**Gallus gallus BCS1-like protein (BCS1L)**

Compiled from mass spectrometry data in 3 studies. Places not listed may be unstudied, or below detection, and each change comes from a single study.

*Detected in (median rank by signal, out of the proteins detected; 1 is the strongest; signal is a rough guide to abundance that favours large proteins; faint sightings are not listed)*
- midbrain [rank 2900 of 5800 (1 study)]
- DT40 cells [rank 3500 of 6100 (1 study)]

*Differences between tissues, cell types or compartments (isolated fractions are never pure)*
- migrasomes (trypsin) vs cell body [Gallus gallus embryo cells]: 2.8-fold higher (n=2)